**Chlamydomonas reinhardtii Elongation factor Tu, chloroplastic (CHLRE_06g263450v5)**

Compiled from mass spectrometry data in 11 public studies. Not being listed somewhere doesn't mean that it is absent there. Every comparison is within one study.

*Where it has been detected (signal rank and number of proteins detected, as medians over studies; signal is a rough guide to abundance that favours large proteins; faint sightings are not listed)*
- cultured cells  rank 3 of 2600 (9 studies, middle half 1 to 4)

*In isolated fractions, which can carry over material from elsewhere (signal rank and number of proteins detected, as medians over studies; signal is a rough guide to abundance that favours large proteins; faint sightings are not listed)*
- cultured cells, lipid droplets  rank 39 of 390 (1 study)
- cultured cells, thylakoid membranes  rank 74 of 1300 (1 study)